== Gzmf Granzyme F in Mus musculus [P08883] ==

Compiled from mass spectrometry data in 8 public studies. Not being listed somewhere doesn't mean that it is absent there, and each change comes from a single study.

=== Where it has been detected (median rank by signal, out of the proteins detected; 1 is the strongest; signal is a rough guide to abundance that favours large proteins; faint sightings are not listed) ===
CD8+ T cells: rank 3400 of 5700 (2 studies, 1800 to 5100)
Th2 cells: rank 3800 of 7100 (1 study)

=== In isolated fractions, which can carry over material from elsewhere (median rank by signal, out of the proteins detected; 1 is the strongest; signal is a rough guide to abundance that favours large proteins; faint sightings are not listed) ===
placenta, extracellular vesicles: rank 81 of 1200 (1 study)

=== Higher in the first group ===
CD3/CD28 activation for 48 h vs non-stimulated, empty vector, in primary CD4+ T cells from mice transduced with an empty vector: quantified only in Control 48 h (n=4)
Dot1l knockout vs wild type, in mouse CD8 T cells activated and expanded in culture for 8 days: quantified only in Dot1l KO (n=4)
SGC-0946 vs DMSO, in mouse CD8 T cells activated and expanded in culture for 8 days: quantified only in SGC-0946 (n=4)
Usp30 knockout vs wild type, IL-2 maintained, in in vitro activated cytotoxic T lymphocytes from mouse, maintained in IL-2: 2.9-fold (n=4)
Usp30 knockout vs wild type, both restimulated with anti-CD3 for 4.5 h, in in vitro activated cytotoxic T lymphocytes from mouse, maintained in IL-2: 5.7-fold (n=4)
Usp30 knockout vs wild type, both restimulated with anti-CD3 for 4.5 h plus cycloheximide, in in vitro activated cytotoxic T lymphocytes from mouse, maintained in IL-2: 7.8-fold (n=4)

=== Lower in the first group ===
IRE1 knockout vs wild type, in murine T cells: 2.2-fold (n=3)